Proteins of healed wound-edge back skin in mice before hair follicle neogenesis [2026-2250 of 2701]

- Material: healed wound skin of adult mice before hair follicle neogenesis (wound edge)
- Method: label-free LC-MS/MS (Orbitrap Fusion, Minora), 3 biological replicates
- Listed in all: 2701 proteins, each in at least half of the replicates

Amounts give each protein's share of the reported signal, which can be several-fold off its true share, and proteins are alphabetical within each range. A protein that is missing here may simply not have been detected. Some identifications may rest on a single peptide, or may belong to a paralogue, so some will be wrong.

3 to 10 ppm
{"Symbol": "A1bg", "Name": "Alpha-1B-glycoprotein"}
{"Symbol": "Aacs", "Name": "Acetoacetyl-CoA synthetase"}
{"Symbol": "Abhd12", "Name": "Lysophosphatidylserine lipase ABHD12"}
{"Symbol": "Acot7", "Name": "Cytosolic acyl coenzyme A thioester hydrolase"}
{"Symbol": "Acsf2", "Name": "Medium-chain acyl-CoA ligase ACSF2, mitochondrial"}
{"Symbol": "Acsl1", "Name": "Long-chain-fatty-acid--CoA ligase 1"}
{"Symbol": "Adssl1", "Name": "Adenylosuccinate synthetase isozyme 1"}
{"Symbol": "Ago2", "Name": "Protein argonaute-2"}
{"Symbol": "Agps", "Name": "Alkylglycerone-phosphate synthase"}
{"Symbol": "Armc10", "Name": "Armadillo repeat-containing protein 10"}
{"Symbol": "Arpc5l", "Name": "Actin-related protein 2/3 complex subunit 5-like protein"}
{"Symbol": "Atp2b4", "Name": "Plasma membrane calcium-transporting ATPase 4"}
{"Symbol": "AW551984", "Name": "Expressed sequence AW551984"}
{"Symbol": "Baiap2", "Name": "BAR/IMD domain-containing adapter protein 2"}
{"Symbol": "C8g", "Name": "Complement component C8 gamma chain"}
{"Symbol": "C9", "Name": "Complement component 9"}
{"Symbol": "Camp", "Name": "Cathelicidin antimicrobial peptide"}
{"Symbol": "Ccdc144b", "Name": "Coiled-coil domain-containing 144B"}
{"Symbol": "Cd14", "Name": "Monocyte differentiation antigen CD14"}
{"Symbol": "Cdc23", "Name": "CDC23 (Cell division cycle 23, yeast, homolog), isoform CRA_c"}
{"Symbol": "Chd4", "Name": "Chromodomain-helicase-DNA-binding protein 4"}
{"Symbol": "Chdh", "Name": "Choline dehydrogenase, mitochondrial"}
{"Symbol": "Cirbp", "Name": "Cold-inducible RNA-binding protein"}
{"Symbol": "Colec12", "Name": "Collectin-12"}
{"Symbol": "Copz1", "Name": "Coatomer subunit zeta-1"}
{"Symbol": "Csnk2b", "Name": "Casein kinase II subunit beta"}
{"Symbol": "Cygb", "Name": "Cytoglobin"}
{"Symbol": "Ddx21", "Name": "Nucleolar RNA helicase 2"}
{"Symbol": "Ddx46", "Name": "Probable ATP-dependent RNA helicase DDX46"}
{"Symbol": "Dnajc1", "Name": "DnaJ homolog subfamily C member 1"}
{"Symbol": "Dnajc13", "Name": "DnaJ heat shock protein family (Hsp40) member C13"}
{"Symbol": "Dpp7", "Name": "Dipeptidyl peptidase 2"}
{"Symbol": "Echdc1", "Name": "Ethylmalonyl-CoA decarboxylase"}
{"Symbol": "Ecpas", "Name": "Proteasome adapter and scaffold protein ECM29"}
{"Symbol": "Efl1", "Name": "Elongation factor-like GTPase 1"}
{"Symbol": "Elovl1", "Name": "Very long chain fatty acid elongase 1"}
{"Symbol": "Eml2", "Name": "Echinoderm microtubule-associated protein-like 2"}
{"Symbol": "Endod1", "Name": "Endonuclease domain-containing 1 protein"}
{"Symbol": "Eny2", "Name": "Transcription and mRNA export factor ENY2"}
{"Symbol": "Fam213a", "Name": "Redox-regulatory protein FAM213A"}
{"Symbol": "Filip1l", "Name": "Filamin A-interacting protein 1-like"}
{"Symbol": "Fnbp1", "Name": "Formin-binding protein 1"}
{"Symbol": "Gm20379", "Name": "Predicted gene, 20379"}
{"Symbol": "Golga5", "Name": "Golgin subfamily A member 5"}
{"Symbol": "Grn", "Name": "Granulins"}
{"Symbol": "Grpel1", "Name": "GrpE protein homolog 1, mitochondrial"}
{"Symbol": "Gsk3a", "Name": "Glycogen synthase kinase-3 alpha"}
{"Symbol": "Hcfc1", "Name": "Host cell factor 1"}
{"Symbol": "Hdhd2", "Name": "Haloacid dehalogenase-like hydrolase domain-containing protein 2"}
{"Symbol": "Hibch", "Name": "3-hydroxyisobutyryl-CoA hydrolase, mitochondrial"}
{"Symbol": "Hmgcl", "Name": "Hydroxymethylglutaryl-CoA lyase, mitochondrial"}
{"Symbol": "Hnrnpll", "Name": "Heterogeneous nuclear ribonucleoprotein L-like"}
{"Symbol": "Ifitm3", "Name": "Interferon-induced transmembrane protein 3"}
{"Symbol": "Ighg3", "Name": "Immunoglobulin heavy constant gamma 3"}
{"Symbol": "Ighv6-3", "Name": "Immunoglobulin heavy variable 6-3"}
{"Symbol": "Inpp1", "Name": "Inositol polyphosphate 1-phosphatase"}
{"Symbol": "Irgq", "Name": "Immunity-related GTPase family Q protein"}
{"Symbol": "Itga1", "Name": "Integrin alpha-1"}
{"Symbol": "Jpt1", "Name": "Jupiter microtubule associated homolog 1"}
{"Symbol": "Kcnab2", "Name": "Voltage-gated potassium channel subunit beta-2"}
{"Symbol": "Kras", "Name": "GTPase KRas"}
{"Symbol": "Lamb3", "Name": "Laminin subunit beta-3"}
{"Symbol": "Letm1", "Name": "Mitochondrial proton/calcium exchanger protein"}
{"Symbol": "Lin7a", "Name": "Protein lin-7 homolog A"}
{"Symbol": "Luc7l3", "Name": "Luc7-like protein 3"}
{"Symbol": "Macf1", "Name": "Microtubule-actin cross-linking factor 1"}
{"Symbol": "Map1lc3b", "Name": "MCG14171, isoform CRA_b"}
{"Symbol": "Mcfd2", "Name": "Multiple coagulation factor deficiency protein 2 homolog"}
{"Symbol": "Mcm6", "Name": "DNA replication licensing factor MCM6"}
{"Symbol": "Mfsd10", "Name": "Major facilitator superfamily domain-containing protein 10"}
{"Symbol": "Mxra8", "Name": "Matrix remodeling-associated protein 8"}
{"Symbol": "Nceh1", "Name": "Neutral cholesterol ester hydrolase 1"}
{"Symbol": "Ncf4", "Name": "Neutrophil cytosol factor 4"}
{"Symbol": "Ndrg2", "Name": "Protein NDRG2"}
{"Symbol": "Ndufa8", "Name": "NADH dehydrogenase [ubiquinone] 1 alpha subcomplex subunit 8"}
{"Symbol": "Ndufs6", "Name": "NADH dehydrogenase [ubiquinone] iron-sulfur protein 6, mitochondrial"}
{"Symbol": "Nenf", "Name": "Neudesin"}
{"Symbol": "Nit2", "Name": "Omega-amidase NIT2"}
{"Symbol": "Nup98", "Name": "Nuclear pore complex protein Nup98-Nup96"}
{"Symbol": "Oas1a", "Name": "2'-5'-oligoadenylate synthase 1A"}
{"Symbol": "Obp1b", "Name": "Odorant-binding protein 1b"}
{"Symbol": "Oplah", "Name": "5-oxoprolinase"}
{"Symbol": "Pds5b", "Name": "Sister chromatid cohesion protein PDS5 homolog B"}
{"Symbol": "Pef1", "Name": "Peflin"}
{"Symbol": "Pfas", "Name": "Phosphoribosylformylglycinamidine synthase"}
{"Symbol": "Pin4", "Name": "Peptidyl-prolyl cis-trans isomerase NIMA-interacting 4"}
{"Symbol": "Plpp1", "Name": "Phospholipid phosphatase 1"}
{"Symbol": "Poglut3", "Name": "Protein O-glucosyltransferase 3"}
{"Symbol": "Polr2b", "Name": "DNA-directed RNA polymerase II subunit RPB2"}
{"Symbol": "Ppp1r9b", "Name": "Neurabin-2"}
{"Symbol": "Prkcd", "Name": "Protein kinase C delta type"}
{"Symbol": "Ptrh2", "Name": "Peptidyl-tRNA hydrolase 2, mitochondrial"}
{"Symbol": "Qdpr", "Name": "Dihydropteridine reductase"}
{"Symbol": "Rab11fip5", "Name": "Rab11 family-interacting protein 5"}
{"Symbol": "Rab3d", "Name": "Ras-related protein Rab-3D"}
{"Symbol": "Rabep2", "Name": "Rab GTPase-binding effector protein 2"}
{"Symbol": "Rae1", "Name": "mRNA export factor"}
{"Symbol": "Rbms3", "Name": "RNA-binding motif, single-stranded-interacting protein 3"}
{"Symbol": "Rnase4", "Name": "Ribonuclease 4"}
{"Symbol": "Rp2", "Name": "Protein XRP2"}
{"Symbol": "S100a4", "Name": "Protein S100-A4"}
{"Symbol": "Samm50", "Name": "Sorting and assembly machinery component 50 homolog"}
{"Symbol": "Sart3", "Name": "Spliceosome associated factor 3, U4/U6 recycling protein"}
{"Symbol": "Scgb2b27", "Name": "ABPBG27"}
{"Symbol": "Sephs1", "Name": "Selenide, water dikinase 1"}
{"Symbol": "Serpina3m", "Name": "Serine protease inhibitor A3M"}
{"Symbol": "Sf3a2", "Name": "Splicing factor 3A subunit 2"}
{"Symbol": "Sfr1", "Name": "Swi5-dependent recombination DNA repair protein 1 homolog"}
{"Symbol": "Skic8", "Name": "Superkiller complex protein 8"}
{"Symbol": "Snca", "Name": "Alpha-synuclein"}
{"Symbol": "Snrpg", "Name": "Small nuclear ribonucleoprotein G"}
{"Symbol": "Stam", "Name": "Signal transducing adapter molecule 1"}
{"Symbol": "Steap3", "Name": "Metalloreductase STEAP3"}
{"Symbol": "Tktl1", "Name": "Transketolase-like protein 1"}
{"Symbol": "Tm9sf1", "Name": "Transmembrane 9 superfamily member 1"}
{"Symbol": "Tmem33", "Name": "Transmembrane protein 33"}
{"Symbol": "Tmem65", "Name": "Transmembrane protein 65"}
{"Symbol": "Tor1b", "Name": "Torsin-1B"}
{"Symbol": "Trim47", "Name": "E3 ubiquitin-protein ligase TRIM47"}
{"Symbol": "Trip12", "Name": "E3 ubiquitin-protein ligase TRIP12"}
{"Symbol": "Ttll12", "Name": "Tubulin--tyrosine ligase-like protein 12"}
{"Symbol": "Ublcp1", "Name": "Ubiquitin-like domain-containing CTD phosphatase 1"}
{"Symbol": "Unc45a", "Name": "Protein unc-45 homolog A"}
{"Symbol": "Uqcrq", "Name": "Cytochrome b-c1 complex subunit 8"}
{"Symbol": "Usp15", "Name": "Ubiquitin carboxyl-terminal hydrolase 15"}
{"Symbol": "Yif1b", "Name": "Protein YIF1B"}
{"Symbol": "Yy1", "Name": "Transcriptional repressor protein YY1"}

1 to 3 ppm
{"Symbol": "Alg2", "Name": "Alpha-1,3/1,6-mannosyltransferase ALG2"}
{"Symbol": "Ano10", "Name": "Anoctamin-10"}
{"Symbol": "Apom", "Name": "Apolipoprotein M"}
{"Symbol": "Arih1", "Name": "E3 ubiquitin-protein ligase ARIH1"}
{"Symbol": "Atp1b1", "Name": "Sodium/potassium-transporting ATPase subunit beta-1"}
{"Symbol": "C1s1", "Name": "Complement component 1, s subcomponent 1"}
{"Symbol": "Ca1", "Name": "Carbonic anhydrase 1"}
{"Symbol": "Ca6", "Name": "Carbonic anhydrase 6"}
{"Symbol": "Cab39", "Name": "Calcium-binding protein 39"}
{"Symbol": "Cbfb", "Name": "Core-binding factor subunit beta"}
{"Symbol": "Cd276", "Name": "CD276 antigen"}
{"Symbol": "Cdk4", "Name": "Cyclin-dependent kinase 4"}
{"Symbol": "Chst14", "Name": "Carbohydrate sulfotransferase 14"}
{"Symbol": "Ciao1", "Name": "Probable cytosolic iron-sulfur protein assembly protein CIAO1"}
{"Symbol": "Commd4", "Name": "COMM domain-containing protein 4"}
{"Symbol": "Cops7a", "Name": "COP9 signalosome complex subunit 7a"}
{"Symbol": "Cpped1", "Name": "Serine/threonine-protein phosphatase CPPED1"}
{"Symbol": "Cul1", "Name": "Cullin-1"}
{"Symbol": "Dhfr", "Name": "Dihydrofolate reductase"}
{"Symbol": "Dlg1", "Name": "Disks large homolog 1"}
{"Symbol": "Dock1", "Name": "Dedicator of cytokinesis protein 1"}
{"Symbol": "Elmo2", "Name": "Engulfment and cell motility protein 2"}
{"Symbol": "Elp3", "Name": "Elongator complex protein 3"}
{"Symbol": "F5", "Name": "Coagulation factor V"}
{"Symbol": "Fam98a", "Name": "Protein FAM98A"}
{"Symbol": "Gcat", "Name": "2-amino-3-ketobutyrate coenzyme A ligase, mitochondrial"}
{"Symbol": "Gnb1", "Name": "Guanine nucleotide-binding protein G(I)/G(S)/G(T) subunit beta-1"}
{"Symbol": "Gpt", "Name": "Alanine aminotransferase 1"}
{"Symbol": "Hmgb3", "Name": "High mobility group protein B3"}
{"Symbol": "Hspa12b", "Name": "Heat shock 70 kDa protein 12B"}
{"Symbol": "Hspa2", "Name": "Heat shock-related 70 kDa protein 2"}
{"Symbol": "Igfbp2", "Name": "Insulin-like growth factor-binding protein 2"}
{"Symbol": "Irgm1", "Name": "Immunity-related GTPase family M protein 1"}
{"Symbol": "Isg15", "Name": "Ubiquitin-like protein ISG15"}
{"Symbol": "Itih5", "Name": "Inter-alpha-trypsin inhibitor heavy chain H5"}
{"Symbol": "Ktn1", "Name": "Kinectin"}
{"Symbol": "Lama3", "Name": "Laminin subunit alpha-3"}
{"Symbol": "Lemd2", "Name": "LEM domain-containing protein 2"}
{"Symbol": "Loxl1", "Name": "Lysyl oxidase homolog 1"}
{"Symbol": "Mboat7", "Name": "Membrane-bound acylglycerophosphatidylinositol O-acyltransferase MBOAT7"}
{"Symbol": "Mdp1", "Name": "Magnesium-dependent phosphatase 1"}
{"Symbol": "Mgat2", "Name": "Alpha-1,6-mannosyl-glycoprotein 2-beta-N-acetylglucosaminyltransferase"}
{"Symbol": "mt-Nd3", "Name": "NADH-ubiquinone oxidoreductase chain 3"}
{"Symbol": "Mterf1b", "Name": "Transcription termination factor 1b, mitochondrial"}
{"Symbol": "Naxd", "Name": "ATP-dependent (S)-NAD(P)H-hydrate dehydratase"}
{"Symbol": "Ncf1", "Name": "Neutrophil cytosol factor 1"}
{"Symbol": "Ncf2", "Name": "Neutrophil cytosol factor 2"}
{"Symbol": "Ncln", "Name": "BOS complex subunit NCLN"}
{"Symbol": "Ndufa11", "Name": "NADH dehydrogenase [ubiquinone] 1 alpha subcomplex subunit 11"}
{"Symbol": "Nelfcd", "Name": "Negative elongation factor D"}
{"Symbol": "Nmt1", "Name": "Glycylpeptide N-tetradecanoyltransferase 1"}
{"Symbol": "Nubp1", "Name": "Cytosolic Fe-S cluster assembly factor NUBP1"}
{"Symbol": "Nudt16l1", "Name": "Tudor-interacting repair regulator protein"}
{"Symbol": "Pcyt1a", "Name": "Choline-phosphate cytidylyltransferase A"}
{"Symbol": "Pfdn5", "Name": "Prefoldin subunit 5"}
{"Symbol": "Pglyrp2", "Name": "N-acetylmuramoyl-L-alanine amidase"}
{"Symbol": "Pld4", "Name": "5'-3' exonuclease PLD4"}
{"Symbol": "Plod2", "Name": "Procollagen-lysine,2-oxoglutarate 5-dioxygenase 2"}
{"Symbol": "Pmpca", "Name": "Mitochondrial-processing peptidase subunit alpha"}
{"Symbol": "Poglut2", "Name": "Protein O-glucosyltransferase 2"}
{"Symbol": "Ppp6r1", "Name": "Serine/threonine-protein phosphatase 6 regulatory subunit 1"}
{"Symbol": "Ppp6r3", "Name": "SAPS domain family, member 3, isoform CRA_c"}
{"Symbol": "Prorsd1", "Name": "Prolyl-tRNA synthetase associated domain-containing protein 1"}
{"Symbol": "Ptges", "Name": "Prostaglandin E synthase"}
{"Symbol": "Rab3il1", "Name": "Guanine nucleotide exchange factor for Rab-3A"}
{"Symbol": "Rdh11", "Name": "Retinol dehydrogenase 11"}
{"Symbol": "Rhobtb3", "Name": "Rho-related BTB domain-containing protein 3"}
{"Symbol": "Rufy1", "Name": "RUN and FYVE domain-containing protein 1"}
{"Symbol": "Rufy3", "Name": "Protein RUFY3"}
{"Symbol": "Saa4", "Name": "Serum amyloid A-4 protein"}
{"Symbol": "Sccpdh", "Name": "Saccharopine dehydrogenase-like oxidoreductase"}
{"Symbol": "Serpinb6b", "Name": "NK13"}
{"Symbol": "Serpine2", "Name": "Glia-derived nexin"}
{"Symbol": "Skic3", "Name": "Superkiller complex protein 3"}
{"Symbol": "Slc4a1", "Name": "Band 3 anion transport protein"}
{"Symbol": "Smu1", "Name": "WD40 repeat-containing protein SMU1"}
{"Symbol": "Snx17", "Name": "Sorting nexin-17"}
{"Symbol": "Sod3", "Name": "Extracellular superoxide dismutase [Cu-Zn]"}
{"Symbol": "Srpx", "Name": "Sushi-repeat-containing protein SRPX"}
{"Symbol": "Srrm2", "Name": "Serine/arginine repetitive matrix protein 2"}
{"Symbol": "Stk3", "Name": "Serine/threonine-protein kinase 3"}
{"Symbol": "Strn3", "Name": "Striatin-3"}
{"Symbol": "Suclg1", "Name": "Succinate--CoA ligase [ADP/GDP-forming] subunit alpha, mitochondrial"}
{"Symbol": "Sult2a7", "Name": "Sulfotransferase"}
{"Symbol": "Timm44", "Name": "Mitochondrial import inner membrane translocase subunit TIM44"}
{"Symbol": "Tnfaip8", "Name": "Tumor necrosis factor alpha-induced protein 8"}
{"Symbol": "Tnfaip8l2", "Name": "Tumor necrosis factor alpha-induced protein 8-like protein 2"}
{"Symbol": "Tnnt1", "Name": "Troponin T, slow skeletal muscle"}
{"Symbol": "Twf2", "Name": "Twinfilin-2"}
{"Symbol": "Uchl5", "Name": "Ubiquitin carboxyl-terminal hydrolase isozyme L5"}
{"Symbol": "Ufm1", "Name": "Ubiquitin-fold modifier 1"}
{"Symbol": "Uqcrh", "Name": "Cytochrome b-c1 complex subunit 6, mitochondrial"}
{"Symbol": "Usp16", "Name": "Ubiquitin carboxyl-terminal hydrolase 16"}
{"Symbol": "Usp7", "Name": "Ubiquitin carboxyl-terminal hydrolase 7"}
{"Symbol": "Utrn", "Name": "Utrophin"}
{"Symbol": "Vps28", "Name": "Vacuolar protein sorting-associated protein 28 homolog"}
{"Symbol": "Washc5", "Name": "WASH complex subunit 5"}
{"Symbol": "Xpo5", "Name": "Exportin-5"}